Xenopus laevis dscc1 – Sister chromatid cohesion protein DCC1

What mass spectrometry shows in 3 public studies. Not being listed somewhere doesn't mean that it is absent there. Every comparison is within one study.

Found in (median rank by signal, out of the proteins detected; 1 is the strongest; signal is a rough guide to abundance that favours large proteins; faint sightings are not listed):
oocytes: #2800 of 5100 (1 study)

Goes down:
dexamethasone (24 h) vs not induced, in Xenopus laevis A6-MCI kidney epithelial cells (inducible Multicilin): 1.6-fold (n=3)
dexamethasone (48 h) vs not induced, in Xenopus laevis A6-MCI kidney epithelial cells (inducible Multicilin): 1.6-fold (n=3)

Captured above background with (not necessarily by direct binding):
SCAI-N antibody pull-down vs control IgG, in antibody pull-downs from Xenopus laevis egg extract: quantified only in SCAI-N (n=4)